# GDPGP1 – GDP-D-glucose phosphorylase 1 in Sus scrofa [A0A4X1TY40]

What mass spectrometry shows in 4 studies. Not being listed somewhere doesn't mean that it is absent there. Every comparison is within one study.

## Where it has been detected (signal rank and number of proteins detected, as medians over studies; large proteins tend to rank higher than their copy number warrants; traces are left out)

- pancreas; #2500 of 6900 (1 study)
- pancreatic ductal organoids; #3300 of 8300 (1 study)
- cerebral cortex; #3000 of 4600 (1 study)
- caudate nucleus; #3200 of 5100 (1 study)
- pituitary gland; #4400 of 6400 (1 study)